## Toxoplasma gondii TGGT1_267060 (Ribosomal protein RPL14) [S7VPP6]

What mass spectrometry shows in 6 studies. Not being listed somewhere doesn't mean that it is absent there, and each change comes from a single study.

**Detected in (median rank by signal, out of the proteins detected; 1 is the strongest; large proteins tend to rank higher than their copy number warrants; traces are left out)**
- tachyzoites | rank 320 of 4400 (3 studies, 220 to 1100)
- cultured cells | rank 300 of 2600 (1 study)

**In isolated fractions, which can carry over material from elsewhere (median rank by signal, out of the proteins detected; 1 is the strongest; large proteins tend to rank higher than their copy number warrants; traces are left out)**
- tachyzoites, cytoskeleton | rank 190 of 980 (1 study)

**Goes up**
- mitochondria enriched from cultured human cells; Toxoplasma gondii infection vs uninfected: quantified only in infected (n=3)